== Os06g0708500 – Peptidyl-prolyl cis-trans isomerase, Oryza sativa ==

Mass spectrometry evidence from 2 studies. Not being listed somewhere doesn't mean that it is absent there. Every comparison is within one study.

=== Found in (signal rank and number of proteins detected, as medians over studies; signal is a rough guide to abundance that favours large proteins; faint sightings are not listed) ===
shoot (Oryza sativa with Rhizoctonia solani) | rank 510 of 4300 (1 study)
shoot | rank 580 of 4300 (1 study)

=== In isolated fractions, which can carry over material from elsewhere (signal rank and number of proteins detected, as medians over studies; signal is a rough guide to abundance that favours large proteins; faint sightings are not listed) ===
mature grain, starch granules | rank 330 of 1200 (1 study)
shoot, extracellular vesicles (Oryza sativa with Rhizoctonia solani) | rank 600 of 3300 (1 study)
shoot, extracellular vesicles | rank 780 of 3900 (1 study)